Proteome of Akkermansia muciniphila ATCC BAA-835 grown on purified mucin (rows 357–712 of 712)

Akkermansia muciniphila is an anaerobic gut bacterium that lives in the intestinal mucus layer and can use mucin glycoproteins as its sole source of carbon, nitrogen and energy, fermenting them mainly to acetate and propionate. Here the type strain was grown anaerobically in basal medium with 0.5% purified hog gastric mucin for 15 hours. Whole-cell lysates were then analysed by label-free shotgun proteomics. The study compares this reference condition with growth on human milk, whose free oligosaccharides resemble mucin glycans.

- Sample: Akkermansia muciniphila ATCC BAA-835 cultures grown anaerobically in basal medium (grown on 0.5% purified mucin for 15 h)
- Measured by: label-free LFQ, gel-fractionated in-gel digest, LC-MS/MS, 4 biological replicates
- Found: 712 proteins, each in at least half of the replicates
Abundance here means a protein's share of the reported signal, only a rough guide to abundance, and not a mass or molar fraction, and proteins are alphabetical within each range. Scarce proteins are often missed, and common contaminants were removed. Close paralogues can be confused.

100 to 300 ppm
Symbol,Name
Amuc_0009,Chorismate mutase
Amuc_0058,ATP:guanido phosphotransferase
Amuc_0070,Tryptophanyl-tRNA synthetase
Amuc_0102,"Efflux transporter, RND family, MFP subunit"
Amuc_0121,Sulfatase
Amuc_0128,DNA topoisomerase (ATP-hydrolyzing)
Amuc_0140,Tyrosyl-tRNA synthetase
Amuc_0162,DUF883 domain-containing protein
Amuc_0165,Twitching motility protein
Amuc_0174,Uncharacterized protein
Amuc_0328,Rad50/SbcC-type AAA domain-containing protein
Amuc_0338,Uncharacterized protein
Amuc_0351,Naphthoate synthase
Amuc_0356,Lipoprotein
Amuc_0420,HEAT repeat domain-containing protein
Amuc_0495,Uncharacterized protein
Amuc_0525,Cycloartenol synthase-like protein
Amuc_0537,Peptidase M42 family protein
Amuc_0540,"Cell shape determining protein, MreB/Mrl family"
Amuc_0585,Pyridoxal-5-phosphate-dependent protein beta subunit
Amuc_0593,Phospholipid/glycerol acyltransferase
Amuc_0620,NAD+ synthetase
Amuc_0625,Exo-alpha-sialidase
Amuc_0627,Peptidase M60 domain-containing protein
Amuc_0650,S-adenosyl-methyltransferase MraW
Amuc_0654,UDP-N-acetylmuramoyl-tripeptide--D-alanyl-D-alanine ligase
Amuc_0670,Trypsin-like protein serine protease typically periplasmic contain C-terminal PDZ domain-like protein
Amuc_0682,OmpA/MotB domain protein
Amuc_0691,Thioredoxin
Amuc_0729,Aminoglycoside phosphotransferase
Amuc_0735,YD repeat protein
Amuc_0756,ADP-L-glycero-D-manno-heptose-6-epimerase
Amuc_0771,Beta-galactosidase
Amuc_0772,Phosphoglycerate mutase 1 family
Amuc_0785,3-isopropylmalate dehydrogenase
Amuc_0791,Radical SAM domain protein
Amuc_0820,ErfK/YbiS/YcfS/YnhG family protein
Amuc_0863,Glycosyl hydrolase family 88
Amuc_0896,Uroporphyrin-III C-methyltransferase
Amuc_0915,VacB and RNase II family 3-5 exoribonuclease
Amuc_0947,Biotin/lipoyl attachment domain-containing protein
Amuc_0953,Sulfatase
Amuc_1026,Peptidyl-prolyl cis-trans isomerase
Amuc_1032,Beta-N-acetylhexosaminidase
Amuc_1033,Sulfatase
Amuc_1046,Transcription antitermination protein nusG
Amuc_1054,Uncharacterized protein
Amuc_1059,Acriflavin resistance protein
Amuc_1079,L-aspartate oxidase
Amuc_1144,Uncharacterized protein
Amuc_1185,Aminotransferase class I and II
Amuc_1190,Alcohol dehydrogenase zinc-binding domain protein
Amuc_1194,DNA topoisomerase type IIA subunit B region 2 domain protein
Amuc_1213,Uncharacterized protein
Amuc_1227,Nucleoid-associated protein Amuc_1227
Amuc_1263,Nicotinate-nucleotide pyrophosphorylase
Amuc_1319,Uridylate kinase
Amuc_1397,Histidine--tRNA ligase
Amuc_1424,Major facilitator superfamily MFS_1
Amuc_1435,Nucleotide sugar dehydrogenase
Amuc_1439,Organic solvent tolerance protein OstA-like protein
Amuc_1584,Type II secretion system protein
Amuc_1585,Type II secretion system protein E
Amuc_1608,NADH-ubiquinone/plastoquinone oxidoreductase chain 6
Amuc_1638,Type II and III secretion system protein
Amuc_1671,Phosphofructokinase
Amuc_1687,Outer membrane protein beta-barrel domain-containing protein
Amuc_1693,"2-oxoglutarate dehydrogenase, E1 subunit"
Amuc_1705,Endoribonuclease L-PSP
Amuc_1720,AMP-dependent synthetase and ligase
Amuc_1751,Glycoside hydrolase family 13 domain protein
Amuc_1771,Aminotransferase class I and II
Amuc_1776,TPR repeat-containing protein
Amuc_1829,Class II aldolase/adducin family protein
Amuc_1830,L-fuculokinase
Amuc_1833,L-fucose transporter
Amuc_1835,Exo-alpha-sialidase
Amuc_1844,PDZ/DHR/GLGF domain protein
Amuc_1853,Extracellular solute-binding protein family 5
Amuc_1863,Single-stranded DNA-binding protein
Amuc_1869,Glycosyl transferase group 1
Amuc_1924,Beta-N-acetylhexosaminidase
Amuc_1938,DNA polymerase I
Amuc_1947,N-acylglucosamine 2-epimerase
Amuc_1976,Sel1 domain protein repeat-containing protein
Amuc_2013,O-acetylhomoserine/O-acetylserine sulfhydrylase
Amuc_2099,Uncharacterized protein
Amuc_2116,Alcohol dehydrogenase zinc-binding domain protein
Amuc_2119,ATPase associated with various cellular activities AAA_3
Amuc_2122,Glycosyl transferase family 51
Amuc_2129,Nickel-dependent hydrogenase large subunit
Amuc_2134,DUF4870 domain-containing protein
Amuc_2166,Oxidoreductase domain protein
argC,N-acetyl-gamma-glutamyl-phosphate reductase
asnS,Asparaginyl-tRNA synthetase
ddl,D-alanine--D-alanine ligase
der,GTPase Der
eno2,Enolase 2
gcvT,Aminomethyltransferase
glsA,Glutaminase
hppA,Putative K(+)-stimulated pyrophosphate-energized sodium pump
metK,S-adenosylmethionine synthase
mscL,Large-conductance mechanosensitive channel
murA,UDP-N-acetylglucosamine 1-carboxyvinyltransferase
murG,UDP-N-acetylglucosamine--N-acetylmuramyl-(pentapeptide) pyrophosphoryl-undecaprenol N-acetylglucosamine transferase
mutS,DNA mismatch repair protein mutS
nuoI,NADH-quinone oxidoreductase subunit I
obg,GTPase Obg
pheS,Phenylalanyl-tRNA synthetase alpha chain
pyrE,Orotate phosphoribosyltransferase
rimO,Ribosomal protein uS12 methylthiotransferase RimO
rpsT,Small ribosomal subunit protein bS20
trpA,Tryptophan synthase alpha chain

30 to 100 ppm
Gene,Name
adk,Adenylate kinase
alr1,Alanine racemase 1
Amuc_0003,ABC transporter related
Amuc_0005,DUF7088 domain-containing protein
Amuc_0006,DUF4340 domain-containing protein
Amuc_0037,Amino acid permease-associated region
Amuc_0060,Alpha-N-acetylglucosaminidase
Amuc_0067,GatB/YqeY domain protein
Amuc_0097,ROK family protein
Amuc_0105,"RND efflux system, outer membrane lipoprotein, NodT family"
Amuc_0133,ParB-like partition protein
Amuc_0153,Cell division protein ftsA
Amuc_0164,Uncharacterized protein
Amuc_0175,PDZ/DHR/GLGF domain protein
Amuc_0186,Glycoside hydrolase family 95
Amuc_0196,Serine/threonine protein kinase
Amuc_0202,Oxaloacetate decarboxylase gamma chain
Amuc_0238,Beta-lactamase domain protein
Amuc_0241,Sel1 domain protein repeat-containing protein
Amuc_0264,Metal dependent phosphohydrolase
Amuc_0287,MotA/TolQ/ExbB proton channel
Amuc_0289,PpiC-type peptidyl-prolyl cis-trans isomerase
Amuc_0342,OsmC family protein
Amuc_0369,Beta-N-acetylhexosaminidase
Amuc_0391,Peptidase M23
Amuc_0424,NusB antitermination factor
Amuc_0425,Signal recognition particle-docking protein FtsY
Amuc_0435,Uncharacterized protein
Amuc_0459,"RNA polymerase, sigma-24 subunit, ECF subfamily"
Amuc_0462,Type II toxin-antitoxin system RelE/ParE family toxin
Amuc_0464,Uncharacterized protein
Amuc_0487,FeS assembly ATPase SufC
Amuc_0488,FeS assembly protein SufB
Amuc_0517,Raffinose synthase
Amuc_0523,KpsF/GutQ family protein
Amuc_0533,Uncharacterized protein
Amuc_0547,Biopolymer transporter ExbD
Amuc_0563,Prepilin-type N-terminal cleavage/methylation domain-containing protein
Amuc_0578,Band 7 protein
Amuc_0589,Serine/threonine protein kinase
Amuc_0610,Tetratricopeptide TPR_2 repeat protein
Amuc_0676,2-dehydro-3-deoxyphosphooctonate aldolase
Amuc_0678,Organic solvent tolerance-like N-terminal domain-containing protein
Amuc_0681,UDP-N-acetylmuramate
Amuc_0704,DUF1015 domain-containing protein
Amuc_0709,Probable transcriptional regulatory protein Amuc_0709
Amuc_0724,"Glucan endo-1,3-beta-D-glucosidase"
Amuc_0745,Prepilin-type N-terminal cleavage/methylation domain-containing protein
Amuc_0746,"Preprotein translocase, SecG subunit"
Amuc_0768,Ferripyochelin binding protein (Fbp)
Amuc_0808,ATP-dependent helicase HrpA
Amuc_0823,Lipid A deacylase LpxR family protein
Amuc_0840,Sulfate transporter
Amuc_0856,YidE/YbjL duplication
Amuc_0857,Response regulator receiver protein
Amuc_0866,Mucin-associated surface protein (MASP)
Amuc_0885,Catalytic domain of components of various dehydrogenase complexes
Amuc_0887,Dehydrogenase E1 component
Amuc_0906,Methionine-R-sulfoxide reductase
Amuc_0920,Glycosyl hydrolase family 109 protein 2
Amuc_0937,Metal dependent phosphohydrolase
Amuc_0986,"Succinate dehydrogenase (Or fumarate reductase) cytochrome b subunit, b558 family"
Amuc_0996,ABC transporter related
Amuc_1027,ABC transporter related
Amuc_1060,Membrane-fusion protein-like protein
Amuc_1063,Ankyrin
Amuc_1122,Sulfate transporter/antisigma-factor antagonist STAS
Amuc_1126,Dimethyladenosine transferase
Amuc_1187,Alpha-galactosidase
Amuc_1192,Mannose-1-phosphate guanylyltransferase (GDP)
Amuc_1225,Inorganic diphosphatase
Amuc_1238,MotA/TolQ/ExbB proton channel
Amuc_1248,NAD-dependent epimerase/dehydratase
Amuc_1249,"GDP-mannose 4,6-dehydratase"
Amuc_1253,Glutamate synthase (Ferredoxin)
Amuc_1264,Polyprenyl synthetase
Amuc_1309,Aldose 1-epimerase
Amuc_1317,Polymer-forming cytoskeletal protein
Amuc_1321,Alkyl hydroperoxide reductase/ Thiol specific antioxidant/ Mal allergen
Amuc_1409,Uncharacterized protein
Amuc_1426,Uncharacterized protein
Amuc_1452,"Excinuclease ABC, A subunit"
Amuc_1473,Uncharacterized protein
Amuc_1523,Prepilin-type N-terminal cleavage/methylation domain-containing protein
Amuc_1524,Prepilin-type N-terminal cleavage/methylation domain-containing protein
Amuc_1525,Prepilin-type N-terminal cleavage/methylation domain-containing protein
Amuc_1569,Uncharacterized protein
Amuc_1577,"DNA-directed RNA polymerase, omega subunit"
Amuc_1583,Prepilin-type N-terminal cleavage/methylation domain-containing protein
Amuc_1588,YlbF family regulator
Amuc_1597,Polyprenyl synthetase
Amuc_1613,NADH dehydrogenase (Ubiquinone) 24 kDa subunit
Amuc_1616,Polysaccharide deacetylase
Amuc_1621,4-alpha-glucanotransferase
Amuc_1639,AsmA-like C-terminal domain-containing protein
Amuc_1667,Glycoside hydrolase family 2 sugar binding
Amuc_1669,Beta-N-acetylhexosaminidase
Amuc_1684,TonB-dependent receptor
Amuc_1688,Amidohydrolase
Amuc_1717,Uncharacterized protein
Amuc_1723,Outer membrane autotransporter barrel domain protein
Amuc_1743,Uncharacterized protein
Amuc_1756,Phosphoenolpyruvate-protein phosphotransferase
Amuc_1780,DUF58 domain-containing protein
Amuc_1815,Beta-N-acetylhexosaminidase
Amuc_1821,Putative SAM-dependent methyltransferase
Amuc_1828,Uncharacterized protein
Amuc_1851,"Oligopeptide/dipeptide ABC transporter, ATPase subunit"
Amuc_1883,Beta-lactamase domain protein
Amuc_1922,Putative ferredoxin
Amuc_1939,"Efflux transporter, RND family, MFP subunit"
Amuc_1951,NADH:flavin oxidoreductase/NADH oxidase
Amuc_1985,Uncharacterized protein
Amuc_2020,LAO/AO transport system ATPase
Amuc_2029,"Efflux transporter, RND family, MFP subunit"
Amuc_2072,Rubrerythrin
Amuc_2076,Cell divisionFtsK/SpoIIIE
Amuc_2077,Polysaccharide export protein
Amuc_2111,ErfK/YbiS/YcfS/YnhG family protein
Amuc_2118,Nitrilase/cyanide hydratase and apolipoprotein N-acyltransferase
Amuc_2123,Uncharacterized protein
Amuc_2127,Carbohydrate-selective porin OprB
argB,Acetylglutamate kinase
aroB,3-dehydroquinate synthase
atpF,ATP synthase subunit b
carA,Carbamoyl phosphate synthase small chain
dapB,4-hydroxy-tetrahydrodipicolinate reductase
dnaJ,Chaperone protein DnaJ
dxs,1-deoxy-D-xylulose-5-phosphate synthase
eno1,Enolase 1
gpsA,Glycerol-3-phosphate dehydrogenase
grpE,Protein grpE
ispG,4-hydroxy-3-methylbut-2-en-1-yl diphosphate synthase (flavodoxin)
lpxA,Acyl-[acyl-carrier-protein]--UDP-N-acetylglucosamine O-acyltransferase
mnmG,tRNA uridine 5-carboxymethylaminomethyl modification enzyme MnmG
murD,UDP-N-acetylmuramoylalanine--D-glutamate ligase
panC,Pantothenate synthetase
pyrB,Aspartate carbamoyltransferase catalytic subunit
pyrD,Dihydroorotate dehydrogenase (quinone)
rbfA,Ribosome-binding factor A
rho,Transcription termination factor Rho
rph,Ribonuclease PH
rpmG,Large ribosomal subunit protein bL33
thiC,Phosphomethylpyrimidine synthase

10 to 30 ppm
Gene name,Name
Amuc_0010,Alpha-L-fucosidase
Amuc_0078,Serine/threonine protein kinase
Amuc_0080,Serine/threonine protein kinase
Amuc_0114,1-(5-phosphoribosyl)-5-amino-4-imidazole-carboxylate (AIR) carboxylase
Amuc_0135,Conserved hypothetical membrane protein
Amuc_0161,Mammalian cell entry related domain protein
Amuc_0182,ABC transporter permease
Amuc_0194,Alpha/beta hydrolase
Amuc_0267,DUF177 domain-containing protein
Amuc_0335,ABC transporter related
Amuc_0385,ErfK/YbiS/YcfS/YnhG family protein
Amuc_0400,Diadenylate cyclase
Amuc_0467,Nudix hydrolase domain-containing protein
Amuc_0476,Uncharacterized protein
Amuc_0489,SufBD protein
Amuc_0726,FHA domain containing protein
Amuc_0750,Phosphoesterase RecJ domain protein
Amuc_0787,Rhomboid family protein
Amuc_0850,"RNA methyltransferase, TrmA family"
Amuc_0852,Thioredoxin family protein
Amuc_0858,Cyclic nucleotide-binding protein
Amuc_0865,Rubrerythrin
Amuc_0882,Late embryogenesis abundant protein
Amuc_0889,"Efflux transporter, RND family, MFP subunit"
Amuc_0890,"Transporter, hydrophobe/amphiphile efflux-1 (HAE1) family"
Amuc_0895,Putative beta-lactamase-inhibitor-like PepSY-like domain-containing protein
Amuc_0919,Uncharacterized protein
Amuc_0935,Methionine aminopeptidase
Amuc_1089,FeoA family protein
Amuc_1143,YD repeat protein
Amuc_1175,Band 7 protein
Amuc_1182,Sulfatase
Amuc_1204,Mg2 transporter protein CorA family protein
Amuc_1290,Formylglycine-generating enzyme family protein
Amuc_1333,PEP-CTERM sorting domain-containing protein
Amuc_1382,Secretion protein HlyD family protein
Amuc_1434,DUF6268 domain-containing protein
Amuc_1465,Signal peptidase I
Amuc_1484,Thioredoxin domain-containing protein
Amuc_1485,Uncharacterized protein
Amuc_1488,YicC family protein
Amuc_1504,AMP nucleosidase
Amuc_1558,Peptidase M50
Amuc_1582,Glycosyl transferase family 2
Amuc_1593,Fibronectin type-III domain-containing protein
Amuc_1657,Carboxynorspermidine decarboxylase
Amuc_1695,Cytochrome bd ubiquinol oxidase subunit I
Amuc_1703,Ferroxidase
Amuc_1726,NAD-dependent epimerase/dehydratase
Amuc_1728,"Two component transcriptional regulator, winged helix family"
Amuc_1730,Delta-aminolevulinic acid dehydratase
Amuc_1746,LicD family protein
Amuc_1752,PEGA domain-containing protein
Amuc_1753,Fe-S metabolism associated SufE
Amuc_1755,Sulfatase
Amuc_1767,Secreted protein
Amuc_1778,von Willebrand factor type A
Amuc_1859,2-dehydropantoate 2-reductase
Amuc_1891,Uncharacterized protein
Amuc_1964,Homoserine dehydrogenase
Amuc_2039,2-isopropylmalate synthase/homocitrate synthase family protein
Amuc_2055,Rubrerythrin diiron-binding domain-containing protein
Amuc_2137,Nitroreductase
Amuc_2149,Signal recognition particle protein
Amuc_2173,Redoxin domain protein
aroD,3-dehydroquinate dehydratase
def2,Peptide deformylase 2
folE2,GTP cyclohydrolase FolE2
hemL,"Glutamate-1-semialdehyde 2,1-aminomutase"
ispH,4-hydroxy-3-methylbut-2-enyl diphosphate reductase
kdsB,3-deoxy-manno-octulosonate cytidylyltransferase
lspA,Lipoprotein signal peptidase
miaB,tRNA-2-methylthio-N(6)-dimethylallyladenosine synthase
nuoB,NADH-quinone oxidoreductase subunit B
panD,Aspartate 1-decarboxylase
plsX,Phosphate acyltransferase
prfA,Peptide chain release factor 1
rpmH,50S ribosomal protein L34

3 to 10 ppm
Symbol,Description
alr2,Alanine racemase 2
Amuc_0125,Lipolytic protein G-D-S-L family
Amuc_0465,Peptidase M23
Amuc_0574,Uncharacterized protein
Amuc_0609,Lipopolysaccharide-assembly
Amuc_0611,Phosphoribosyl-AMP cyclohydrolase
Amuc_0664,Cell wall hydrolase/autolysin
Amuc_0698,Beta-glucanase
Amuc_0875,Glycoside hydrolase family 16
Amuc_0886,Transketolase central region
Amuc_1025,Disulfide bond chaperones of the HSP33 family-like protein
Amuc_1482,DUF805 domain-containing protein
Amuc_1514,Peptidase M60 domain-containing protein
Amuc_1541,Lipid A biosynthesis acyltransferase
Amuc_1694,"Cytochrome d ubiquinol oxidase, subunit II"
Amuc_1777,von Willebrand factor type A
fmt,Methionyl-tRNA formyltransferase
hldE,Bifunctional protein hldE

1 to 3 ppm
Symbol,Name
Amuc_0116,FAD dependent oxidoreductase
Amuc_0595,Phospholipid/glycerol acyltransferase

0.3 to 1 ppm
Gene,Description
Amuc_0167,PpiC-type peptidyl-prolyl cis-trans isomerase